## BP1194 (GDP-mannose pyrophosphatase), Bordetella pertussis [Q7VYV9]

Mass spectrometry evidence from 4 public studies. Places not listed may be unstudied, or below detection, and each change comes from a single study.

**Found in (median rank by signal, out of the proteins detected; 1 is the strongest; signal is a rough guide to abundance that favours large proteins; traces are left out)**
- cultured cells	no. 870 of 1500 (3 studies, 400 to 960)

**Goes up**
- Bordetella pertussis Tohama I cultured in Steiner-Scholte medium; iron-depleted vs iron-replete medium, wild type: quantified only in WT iron-depleted (n=4)

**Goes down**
- Bordetella pertussis Tohama I cultured in Steiner-Scholte medium; hfq deletion vs wild type, both in iron-depleted medium: quantified only in WT iron-depleted (n=4)